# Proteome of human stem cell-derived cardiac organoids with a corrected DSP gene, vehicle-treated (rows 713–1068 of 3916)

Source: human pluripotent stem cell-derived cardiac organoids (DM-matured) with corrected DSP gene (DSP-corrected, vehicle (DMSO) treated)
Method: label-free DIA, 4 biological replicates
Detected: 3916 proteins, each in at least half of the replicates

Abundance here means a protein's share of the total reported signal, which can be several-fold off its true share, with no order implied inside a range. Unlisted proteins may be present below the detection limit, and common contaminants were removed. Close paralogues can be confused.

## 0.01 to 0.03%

| gene | protein id | description |
| --- | --- | --- |
| ABHD10 | Q9NUJ1 | Palmitoyl-protein thioesterase ABHD10, mitochondrial |
| ABLIM1 | O14639 | Actin-binding LIM protein 1 |
| ACAD8 | Q9UKU7 | Isobutyryl-CoA dehydrogenase, mitochondrial |
| ACP1 | P24666 | Low molecular weight phosphotyrosine protein phosphatase |
| ACSF2 | Q96CM8 | Medium-chain acyl-CoA ligase ACSF2, mitochondrial |
| ACSS2 | Q9NR19 | Acetyl-coenzyme A synthetase, cytoplasmic |
| ACTR2 | P61160 | Actin-related protein 2 |
| AEBP1 | Q8IUX7 | Adipocyte enhancer-binding protein 1 |
| AFDN | P55196 | Afadin |
| AFG3L2 | Q9Y4W6 | Mitochondrial inner membrane m-AAA protease component AFG3L2 |
| AGK | Q53H12 | Acylglycerol kinase, mitochondrial |
| AHSA1 | O95433 | Activator of 90 kDa heat shock protein ATPase homolog 1 |
| AKR7A2 | O43488 | Aflatoxin B1 aldehyde reductase member 2 |
| ALDH1B1 | P30837 | Aldehyde dehydrogenase X, mitochondrial |
| ALDH3A2 | P51648 | Aldehyde dehydrogenase family 3 member A2 |
| ALDH9A1 | P49189 | 4-trimethylaminobutyraldehyde dehydrogenase |
| ALYREF | Q86V81 | THO complex subunit 4 |
| ANK3 | Q12955 | Ankyrin-3 |
| ANP32B | Q92688 | Acidic leucine-rich nuclear phosphoprotein 32 family member B |
| ANP32E | Q9BTT0 | Acidic leucine-rich nuclear phosphoprotein 32 family member E |
| ANXA11 | P50995 | Annexin A11 |
| ANXA7 | P20073 | Annexin A7 |
| AP2A1 | O95782 | AP-2 complex subunit alpha-1 |
| AP2M1 | Q96CW1 | AP-2 complex subunit mu |
| API5 | Q9BZZ5 | Apoptosis inhibitor 5 |
| APMAP | Q9HDC9 | Adipocyte plasma membrane-associated protein |
| APOC3 | P02656 | Apolipoprotein C-III |
| APOO | Q9BUR5 | MICOS complex subunit MIC26 |
| APPL1 | Q9UKG1 | DCC-interacting protein 13-alpha |
| APRT | P07741 | Adenine phosphoribosyltransferase |
| ARL3 | P36405 | ADP-ribosylation factor-like protein 3 |
| ARPC1A | Q92747 | Actin-related protein 2/3 complex subunit 1A |
| ARPC2 | O15144 | Actin-related protein 2/3 complex subunit 2 |
| ARPC3 | O15145 | Actin-related protein 2/3 complex subunit 3 |
| ARPC5 | O15511 | Actin-related protein 2/3 complex subunit 5 |
| ATAD3A/ATAD3B | Q9NVI7 | ATPase family AAA domain-containing protein 3A |
| ATG13 | O75143 | Autophagy-related protein 13 |
| ATIC | P31939 | Bifunctional purine biosynthesis protein ATIC |
| ATP1B3 | P54709 | Sodium/potassium-transporting ATPase subunit beta-3 |
| ATP5F1EP2/ATP5F1E | Q5VTU8 | ATP synthase subunit epsilon-like protein, mitochondrial |
| ATP6V1A | P38606 | V-type proton ATPase catalytic subunit A |
| AUH | Q13825 | Methylglutaconyl-CoA hydratase, mitochondrial |
| BACC1 | Q8IXM2 | BPTF-associated chromatin complex component 1 |
| BAX | Q07812 | Apoptosis regulator BAX |
| BCAT2 | O15382 | Branched-chain-amino-acid aminotransferase, mitochondrial |
| BTF3L4 | Q96K17 | Transcription factor BTF3 homolog 4 |
| BZW2 | Q9Y6E2 | eIF5-mimic protein 1 |
| CAP1 | Q01518 | Adenylyl cyclase-associated protein 1 |
| CAPN1 | P07384 | Calpain-1 catalytic subunit |
| CAPZB | P47756 | F-actin-capping protein subunit beta |
| CBX3 | Q13185 | Chromobox protein homolog 3 |
| CCAR2 | Q8N163 | Cell cycle and apoptosis regulator protein 2 |
| CCDC141 | Q6ZP82 | Coiled-coil domain-containing protein 141 |
| CCT6A | P40227 | T-complex protein 1 subunit zeta |
| CD59 | P13987 | CD59 glycoprotein |
| CDC5L | Q99459 | Cell division cycle 5-like protein |
| CENPVL2/CENPVL3/CENPVL1 | P0DPI3 | Centromere protein V-like protein 2 |
| CFL2 | Q9Y281 | Cofilin-2 |
| CNBP | P62633 | CCHC-type zinc finger nucleic acid binding protein |
| CNDP2 | Q96KP4 | Cytosolic non-specific dipeptidase |
| CNN1 | P51911 | Calponin-1 |
| CNPY2 | Q9Y2B0 | Protein canopy homolog 2 |
| COL2A1 | P02458 | Collagen alpha-1(II) chain |
| COL6A2 | P12110 | Collagen alpha-2(VI) chain |
| COMMD3 | Q9UBI1 | COMM domain-containing protein 3 |
| COPB1 | P53618 | Coatomer subunit beta |
| COPS4 | Q9BT78 | COP9 signalosome complex subunit 4 |
| COX6A1 | P12074 | Cytochrome c oxidase subunit 6A1, mitochondrial |
| CPNE3 | O75131 | Copine-3 |
| CPSF6 | Q16630 | Cleavage and polyadenylation specificity factor subunit 6 |
| CPXM1 | Q96SM3 | Probable carboxypeptidase X1 |
| CRAT | P43155 | Carnitine O-acetyltransferase |
| CRKL | P46109 | Crk-like protein |
| CSNK2A3/CSNK2A1 | Q8NEV1 | Casein kinase II subunit alpha 3 |
| CTSZ | Q9UBR2 | Cathepsin Z |
| DAD1 | P61803 | Dolichyl-diphosphooligosaccharide--protein glycosyltransferase subunit DAD1 |
| DBNL | Q9UJU6 | Drebrin-like protein |
| DBT | P11182 | Lipoamide acyltransferase component of branched-chain alpha-keto acid dehydrogenase complex, mitochondrial |
| DCTN2 | Q13561 | Dynactin subunit 2 |
| DDAH2 | O95865 | Putative hydrolase DDAH2 |
| DDX1 | Q92499 | ATP-dependent RNA helicase DDX1 |
| DDX4/DDX3Y/DDX3X | Q9NQI0 | Probable ATP-dependent RNA helicase DDX4 |
| DEK | P35659 | Protein DEK |
| DGLUCY | Q7Z3D6 | D-glutamate cyclase, mitochondrial |
| DMD | P11532 | Dystrophin |
| DNAJA1 | P31689 | DnaJ homolog subfamily A member 1 |
| DNAJC11 | Q9NVH1 | DnaJ homolog subfamily C member 11 |
| DR1 | Q01658 | Protein Dr1 |
| DYNC1I2 | Q13409 | Cytoplasmic dynein 1 intermediate chain 2 |
| DYNC1LI1 | Q9Y6G9 | Cytoplasmic dynein 1 light intermediate chain 1 |
| DYNLRB1 | Q9NP97 | Dynein light chain roadblock-type 1 |
| EFTUD2 | Q15029 | 116 kDa U5 small nuclear ribonucleoprotein component |
| EHD1/EHD3 | Q9H4M9 | EH domain-containing protein 1 |
| EIF2S3B/EIF2S3 | Q2VIR3 | Eukaryotic translation initiation factor 2 subunit 3B |
| EIF3B | P55884 | Eukaryotic translation initiation factor 3 subunit B |
| EIF3C/EIF3CL | Q99613 | Eukaryotic translation initiation factor 3 subunit C |
| EIF3H | O15372 | Eukaryotic translation initiation factor 3 subunit H |
| EIF3K | Q9UBQ5 | Eukaryotic translation initiation factor 3 subunit K |
| EIF4A3 | P38919 | Eukaryotic initiation factor 4A-III |
| EIF4E | P06730 | Eukaryotic translation initiation factor 4E |
| EMILIN1 | Q9Y6C2 | EMILIN-1 |
| EPRS1 | P07814 | Bifunctional glutamate/proline--tRNA ligase |
| ERAP1 | Q9NZ08 | Endoplasmic reticulum aminopeptidase 1 |
| ETF1 | P62495 | Eukaryotic peptide chain release factor subunit 1 |
| FAHD1 | Q6P587 | Oxaloacetate tautomerase FAHD1, mitochondrial |
| FAHD2A/FAHD2B | Q96GK7 | Oxaloacetate tautomerase FAHD2A, mitochondrial |
| FAM98B | Q52LJ0 | Protein FAM98B |
| FDXR | P22570 | NADPH:adrenodoxin oxidoreductase, mitochondrial |
| FECH | P22830 | Ferrochelatase, mitochondrial |
| FERMT2/FERMT1 | Q96AC1 | Fermitin family homolog 2 |
| FIP1L1 | Q6UN15 | Pre-mRNA 3'-end-processing factor FIP1 |
| FKBP2 | P26885 | Peptidyl-prolyl cis-trans isomerase FKBP2 |
| FLOT1 | O75955 | Flotillin-1 |
| FTH1 | P02794 | Ferritin heavy chain |
| G3BP1 | Q13283 | Ras GTPase-activating protein-binding protein 1 |
| G3BP2 | Q9UN86 | Ras GTPase-activating protein-binding protein 2 |
| GAA | P10253 | Lysosomal alpha-glucosidase |
| GALC | P54803 | Galactocerebrosidase |
| GARS1 | P41250 | Glycine--tRNA ligase |
| GDI1 | P31150 | Rab GDP dissociation inhibitor alpha |
| GLB1 | P16278 | Beta-galactosidase |
| GLOD4 | Q9HC38 | Glyoxalase domain-containing protein 4 |
| GLRX3 | O76003 | Glutaredoxin-3 |
| GLS | O94925 | Glutaminase kidney isoform, mitochondrial |
| GMFB | P60983 | Glia maturation factor beta |
| GNG12 | Q9UBI6 | Guanine nucleotide-binding protein G(I)/G(S)/G(O) subunit gamma-12 |
| GNS | P15586 | N-acetylglucosamine-6-sulfatase |
| GPC1 | P35052 | Glypican-1 |
| GPD1L | Q8N335 | Glycerol-3-phosphate dehydrogenase 1-like protein |
| GPX1 | P07203 | Glutathione peroxidase 1 |
| GRHPR | Q9UBQ7 | Glyoxylate reductase/hydroxypyruvate reductase |
| GSPT1 | P15170 | Eukaryotic peptide chain release factor GTP-binding subunit ERF3A |
| GSTM3 | P21266 | Glutathione S-transferase Mu 3 |
| GSTT1 | P30711 | Glutathione S-transferase theta-1 |
| GUK1 | Q16774 | Guanylate kinase |
| H3-3A/H3C1/H3C15/… | P84243 | Histone H3.3 |
| HCFC1 | P51610 | Host cell factor 1 |
| HDAC2 | Q92769 | Histone deacetylase 2 |
| HIBADH | P31937 | 3-hydroxyisobutyrate dehydrogenase, mitochondrial |
| HINT2 | Q9BX68 | Adenosine 5'-monophosphoramidase HINT2 |
| HMGB3 | O15347 | High mobility group protein B3 |
| HNRNPAB | Q99729 | Heterogeneous nuclear ribonucleoprotein A/B |
| HNRNPF | P52597 | Heterogeneous nuclear ribonucleoprotein F |
| HNRNPH2 | P55795 | Heterogeneous nuclear ribonucleoprotein H2 |
| HNRNPUL1 | Q9BUJ2 | Heterogeneous nuclear ribonucleoprotein U-like protein 1 |
| HSD17B12 | Q53GQ0 | Very-long-chain 3-oxoacyl-CoA reductase |
| HSD17B4 | P51659 | Peroxisomal multifunctional enzyme type 2 |
| HSDL2 | Q6YN16 | Hydroxysteroid dehydrogenase-like protein 2 |
| HSP90AB4P | Q58FF6 | Putative heat shock protein HSP 90-beta 4 |
| HSPB8 | Q9UJY1 | Heat shock protein beta-8 |
| IARS1 | P41252 | Isoleucine--tRNA ligase, cytoplasmic |
| IDH3B | O43837 | Isocitrate dehydrogenase [NAD] subunit beta, mitochondrial |
| IDH3G | P51553 | Isocitrate dehydrogenase [NAD] subunit gamma, mitochondrial |
| IPO5 | O00410 | Importin-5 |
| ISOC2 | Q96AB3 | Isochorismatase domain-containing protein 2 |
| ITGAV | P06756 | Integrin alpha-V |
| ITGB5 | P18084 | Integrin beta-5 |
| KCTD12/KCTD16 | Q96CX2 | BTB/POZ domain-containing protein KCTD12 |
| KGD4 | P82909 | Alpha-ketoglutarate dehydrogenase component 4 |
| KIF5C/KIF5A/KIF5B | O60282 | Kinesin heavy chain isoform 5C |
| KPNA3 | O00505 | Importin subunit alpha-4 |
| KTN1 | Q86UP2 | Kinectin |
| LAMA5 | O15230 | Laminin subunit alpha-5 |
| LANCL1 | O43813 | Glutathione S-transferase LANCL1 |
| LAP3 | P28838 | Cytosol aminopeptidase |
| LARS1 | Q9P2J5 | Leucine--tRNA ligase, cytoplasmic |
| LASP1 | Q14847 | LIM and SH3 domain protein 1 |
| LGALS1 | P09382 | Galectin-1 |
| LMAN1 | P49257 | Protein ERGIC-53 |
| LMO7 | Q8WWI1 | LIM domain only protein 7 |
| LONP1 | P36776 | Lon protease homolog, mitochondrial |
| LPP | Q93052 | Lipoma-preferred partner |
| LRRC47 | Q8N1G4 | Leucine-rich repeat-containing protein 47 |
| LSM12 | Q3MHD2 | Protein LSM12 |
| LTA4H | P09960 | Leukotriene A-4 hydrolase |
| LTBP1 | Q14766 | Latent-transforming growth factor beta-binding protein 1 |
| LYPLA1 | O75608 | Acyl-protein thioesterase 1 |
| MAGED2 | Q9UNF1 | Melanoma-associated antigen D2 |
| MAGT1 | Q9H0U3 | Dolichyl-diphosphooligosaccharide--protein glycosyltransferase subunit MAGT1 |
| MAPK1 | P28482 | Mitogen-activated protein kinase 1 |
| MAPRE1 | Q15691 | Microtubule-associated protein RP/EB family member 1 |
| MAT2A | P31153 | S-adenosylmethionine synthase isoform type-2 |
| MCCC2 | Q9HCC0 | Methylcrotonoyl-CoA carboxylase beta chain, mitochondrial |
| MCM2 | P49736 | DNA replication licensing factor MCM2 |
| MCM5 | P33992 | DNA replication licensing factor MCM5 |
| MCM7 | P33993 | DNA replication licensing factor MCM7 |
| MLEC | Q14165 | Malectin |
| MOB4 | Q9Y3A3 | MOB-like protein phocein |
| MRPL12 | P52815 | Large ribosomal subunit protein bL12m |
| MRPL24 | Q96A35 | Large ribosomal subunit protein uL24m |
| MRPL37 | Q9BZE1 | Large ribosomal subunit protein mL37 |
| MRPL44 | Q9H9J2 | Large ribosomal subunit protein mL44 |
| MRPS11 | P82912 | Small ribosomal subunit protein uS11m |
| MTDH | Q86UE4 | Protein LYRIC |
| MTX2 | O75431 | Metaxin-2 |
| MYH11 | P35749 | Myosin-11 |
| MYO18A | Q92614 | Unconventional myosin-XVIIIa |
| MYO1C | O00159 | Unconventional myosin-Ic |
| NAMPT | P43490 | Nicotinamide phosphoribosyltransferase |
| NANS | Q9NR45 | N-acetylneuraminate-9-phosphate synthase |
| NAPA | P54920 | Alpha-soluble NSF attachment protein |
| NAXE | Q8NCW5 | NAD(P)H-hydrate epimerase |
| NDUFB3 | O43676 | NADH dehydrogenase [ubiquinone] 1 beta subcomplex subunit 3 |
| NDUFB4 | O95168 | NADH dehydrogenase [ubiquinone] 1 beta subcomplex subunit 4 |
| NDUFB5 | O43674 | NADH dehydrogenase [ubiquinone] 1 beta subcomplex subunit 5, mitochondrial |
| NDUFB6 | O95139 | NADH dehydrogenase [ubiquinone] 1 beta subcomplex subunit 6 |
| NDUFB9 | Q9Y6M9 | NADH dehydrogenase [ubiquinone] 1 beta subcomplex subunit 9 |
| NDUFS7 | O75251 | NADH dehydrogenase [ubiquinone] iron-sulfur protein 7, mitochondrial |
| NME1 | P15531 | Nucleoside diphosphate kinase A |
| NOP56 | O00567 | Nucleolar protein 56 |
| NOP58 | Q9Y2X3 | Nucleolar protein 58 |
| NPC2 | P61916 | NPC intracellular cholesterol transporter 2 |
| NPLOC4 | Q8TAT6 | Nuclear protein localization protein 4 homolog |
| NSUN2 | Q08J23 | RNA cytosine C(5)-methyltransferase NSUN2 |
| NT5C | Q8TCD5 | 5'(3')-deoxyribonucleotidase, cytosolic type |
| NT5DC2 | Q9H857 | 5'-nucleotidase domain-containing protein 2 |
| NUCB2 | P80303 | Nucleobindin-2 |
| OPA1 | O60313 | Dynamin-like GTPase OPA1, mitochondrial |
| OTUB1 | Q96FW1 | Ubiquitin thioesterase OTUB1 |
| OXSR1 | O95747 | Serine/threonine-protein kinase OSR1 |
| PABPN1L/PABPN1 | A6NDY0 | Embryonic polyadenylate-binding protein 2 |
| PAFAH1B2 | P68402 | Platelet-activating factor acetylhydrolase IB subunit alpha2 |
| PAICS | P22234 | Bifunctional phosphoribosylaminoimidazole carboxylase/phosphoribosylaminoimidazole succinocarboxamide synthetase |
| PCCA | P05165 | Propionyl-CoA carboxylase alpha chain, mitochondrial |
| PCCB | P05166 | Propionyl-CoA carboxylase beta chain, mitochondrial |
| PCMT1 | P22061 | Protein-L-isoaspartate(D-aspartate) O-methyltransferase |
| PDIA4 | P13667 | Protein disulfide-isomerase A4 |
| PEA15 | Q15121 | Astrocytic phosphoprotein PEA-15 |
| PFAS | O15067 | Phosphoribosylformylglycinamidine synthase |
| PFDN1 | O60925 | Prefoldin subunit 1 |
| PFN2 | P35080 | Profilin-2 |
| PGRMC1 | O00264 | Membrane-associated progesterone receptor component 1 |
| PGRMC2 | O15173 | Membrane-associated progesterone receptor component 2 |
| PLEKHA5 | Q9HAU0 | Pleckstrin homology domain-containing family A member 5 |
| PMPCA | Q10713 | Mitochondrial-processing peptidase subunit alpha |
| POPDC1 | Q8NE79 | Popeye domain-containing protein 1 |
| POPDC2 | Q9HBU9 | Popeye domain-containing protein 2 |
| PPP1R12B | O60237 | Protein phosphatase 1 regulatory subunit 12B |
| PPP1R7 | Q15435 | Protein phosphatase 1 regulatory subunit 7 |
| PRCP | P42785 | Lysosomal Pro-X carboxypeptidase |
| PRDX4 | Q13162 | Peroxiredoxin-4 |
| PRKAR2A | P13861 | cAMP-dependent protein kinase type II-alpha regulatory subunit |
| PRKAR2B | P31323 | cAMP-dependent protein kinase type II-beta regulatory subunit |
| PRMT5 | O14744 | Protein arginine N-methyltransferase 5 |
| PRPF19 | Q9UMS4 | Pre-mRNA-processing factor 19 |
| PRPF4 | O43172 | U4/U6 small nuclear ribonucleoprotein Prp4 |
| PRPF8 | Q6P2Q9 | Pre-mRNA-processing-splicing factor 8 |
| PRXL2A | Q9BRX8 | Peroxiredoxin-like 2A |
| PSMA2 | P25787 | Proteasome subunit alpha type-2 |
| PSMA3 | P25788 | Proteasome subunit alpha type-3 |
| PSMC1 | P62191 | 26S proteasome regulatory subunit 4 |
| PSMC3 | P17980 | 26S proteasome regulatory subunit 6A |
| PSMC4 | P43686 | 26S proteasome regulatory subunit 6B |
| PSMC5 | P62195 | 26S proteasome regulatory subunit 8 |
| PSMD12 | O00232 | 26S proteasome non-ATPase regulatory subunit 12 |
| PSMD13 | Q9UNM6 | 26S proteasome non-ATPase regulatory subunit 13 |
| PSMD2 | Q13200 | 26S proteasome non-ATPase regulatory subunit 2 |
| PSMD7 | P51665 | 26S proteasome non-ATPase regulatory subunit 7 |
| PSME2 | Q9UL46 | Proteasome activator complex subunit 2 |
| PSPC1 | Q8WXF1 | Paraspeckle component 1 |
| PTBP1 | P26599 | Polypyrimidine tract-binding protein 1 |
| PTGES2 | Q9H7Z7 | Prostaglandin E synthase 2 |
| PTPA | Q15257 | Serine/threonine-protein phosphatase 2A activator |
| QDPR | P09417 | Dihydropteridine reductase |
| QPRT | Q15274 | Nicotinate-nucleotide pyrophosphorylase [carboxylating] |
| RAB21 | Q9UL25 | Ras-related protein Rab-21 |
| RAB7A | P51149 | Ras-related protein Rab-7a |
| RAC2/RAC3/RAC1 | P15153 | Ras-related C3 botulinum toxin substrate 2 |
| RAD23B | P54727 | UV excision repair protein RAD23 homolog B |
| RALY | Q9UKM9 | RNA-binding protein Raly |
| RANBP1 | P43487 | Ran-specific GTPase-activating protein |
| RBM25 | P49756 | RNA-binding protein 25 |
| RBPMS | Q93062 | RNA-binding protein with multiple splicing |
| RCN2 | Q14257 | Reticulocalbin-2 |
| RHOC | P08134 | Rho-related GTP-binding protein RhoC |
| RMDN1 | Q96DB5 | Regulator of microtubule dynamics protein 1 |
| RNPS1 | Q15287 | RNA-binding protein with serine-rich domain 1 |
| RPL34 | P49207 | Large ribosomal subunit protein eL34 |
| RPL37A | P61513 | Large ribosomal subunit protein eL43 |
| RPS11 | P62280 | Small ribosomal subunit protein uS17 |
| RPS27/RPS27L | P42677 | Small ribosomal subunit protein eS27 |
| RPS29 | P62273 | Small ribosomal subunit protein uS14 |
| RSU1 | Q15404 | Ras suppressor protein 1 |
| RTRAF | Q9Y224 | RNA transcription, translation and transport factor protein |
| RUVBL1 | Q9Y265 | RuvB-like 1 |
| RUVBL2 | Q9Y230 | RuvB-like 2 |
| S100A13 | Q99584 | Protein S100-A13 |
| SAFB/SAFB2 | Q15424 | Scaffold attachment factor B1 |
| SAR1A | Q9NR31 | Small COPII coat GTPase SAR1A |
| SARNP | P82979 | SAP domain-containing ribonucleoprotein |
| SCCPDH | Q8NBX0 | Saccharopine dehydrogenase-like oxidoreductase |
| SEC22B | O75396 | Vesicle-trafficking protein SEC22b |
| SEC23A | Q15436 | Protein transport protein Sec23A |
| SEC31A | O94979 | Protein transport protein Sec31A |
| SEC61B | P60468 | Protein transport protein Sec61 subunit beta |
| SELENBP1 | Q13228 | Methanethiol oxidase |
| SEPTIN11/SEPTIN6/SEPTIN8 | Q9NVA2 | Septin-11 |
| SEPTIN5 | Q99719 | Septin-5 |
| SEPTIN9 | Q9UHD8 | Septin-9 |
| SF1 | Q15637 | Splicing factor 1 |
| SF3A1 | Q15459 | Splicing factor 3A subunit 1 |
| SF3B3 | Q15393 | Splicing factor 3B subunit 3 |
| SGTA | O43765 | Small glutamine-rich tetratricopeptide repeat-containing protein alpha |
| SH3BGR | P55822 | SH3 domain-binding glutamic acid-rich protein |
| SHMT2 | P34897 | Serine hydroxymethyltransferase, mitochondrial |
| SLC25A13 | Q9UJS0 | Electrogenic aspartate/glutamate antiporter SLC25A13, mitochondrial |
| SLC25A24 | Q6NUK1 | Mitochondrial adenyl nucleotide antiporter SLC25A24 |
| SLC2A1 | P11166 | Solute carrier family 2, facilitated glucose transporter member 1 |
| SLMAP | Q14BN4 | Sarcolemmal membrane-associated protein |
| SMC1A | Q14683 | Structural maintenance of chromosomes protein 1A |
| SNRNP70 | P08621 | U1 small nuclear ribonucleoprotein 70 kDa |
| SNRPA1 | P09661 | U2 small nuclear ribonucleoprotein A' |
| SNRPD2 | P62316 | Small nuclear ribonucleoprotein Sm D2 |
| SNU13 | P55769 | NHP2-like protein 1 |
| SNX12 | Q9UMY4 | Sorting nexin-12 |
| SRRM2 | Q9UQ35 | Serine/arginine repetitive matrix protein 2 |
| SRSF9 | Q13242 | Serine/arginine-rich splicing factor 9 |
| SSBP1 | Q04837 | Single-stranded DNA-binding protein, mitochondrial |
| STK39 | Q9UEW8 | STE20/SPS1-related proline-alanine-rich protein kinase |
| SUCLG2 | Q96I99 | Succinate--CoA ligase [GDP-forming] subunit beta, mitochondrial |
| SUMO4/SUMO2/SUMO3 | Q6EEV6 | Small ubiquitin-related modifier 4 |
| SURF4 | O15260 | Surfeit locus protein 4 |
| SVIL | O95425 | Supervillin |
| TARS1/TARS3 | P26639 | Threonine--tRNA ligase 1, cytoplasmic |
| TATDN1 | Q6P1N9 | Deoxyribonuclease TATDN1 |
| TBCA | O75347 | Tubulin-specific chaperone A |
| TFG | Q92734 | Protein TFG |
| THOP1 | P52888 | Thimet oligopeptidase |
| TIMM13 | Q9Y5L4 | Mitochondrial import inner membrane translocase subunit Tim13 |
| TIMM8A | O60220 | Mitochondrial import inner membrane translocase subunit Tim8 A |
| TIPRL | O75663 | TIP41-like protein |
| TJP1 | Q07157 | Tight junction protein 1 |
| TLN2 | Q9Y4G6 | Talin-2 |
| TM7SF2 | O76062 | Delta(14)-sterol reductase TM7SF2 |
| TMED10 | P49755 | Transmembrane emp24 domain-containing protein 10 |
| TMEM65 | Q6PI78 | Transmembrane protein 65 |
| TMOD1 | P28289 | Tropomodulin-1 |
| TOM1 | O60784 | Target of Myb1 membrane trafficking protein |
| TOMM20 | Q15388 | Mitochondrial import receptor subunit TOM20 homolog |
| TOMM40 | O96008 | Mitochondrial import receptor subunit TOM40 homolog |
| TOMM70 | O94826 | Mitochondrial import receptor subunit TOM70 |
| TRIM55 | Q9BYV6 | Tripartite motif-containing protein 55 |
| TSFM | P43897 | Elongation factor Ts, mitochondrial |
| TST | Q16762 | Thiosulfate sulfurtransferase |
| TUBAL3 | A6NHL2 | Tubulin alpha chain-like 3 |
| TXNDC12 | O95881 | Thioredoxin domain-containing protein 12 |
| TXNDC17 | Q9BRA2 | Thioredoxin domain-containing protein 17 |
| U2AF1 | Q01081 | Splicing factor U2AF 35 kDa subunit |
| UBA2 | Q9UBT2 | SUMO-activating enzyme subunit 2 |
| UBE2I | P63279 | SUMO-conjugating enzyme UBC9 |
| UBE2V1 | Q13404 | Ubiquitin-conjugating enzyme E2 variant 1 |
| UBQLN1 | Q9UMX0 | Ubiquilin-1 |
| UQCR10 | Q9UDW1 | Cytochrome b-c1 complex subunit 9 |
| UROD | P06132 | Uroporphyrinogen decarboxylase |
| VARS1 | P26640 | Valine--tRNA ligase |
| WDR77 | Q9BQA1 | Methylosome protein WDR77 |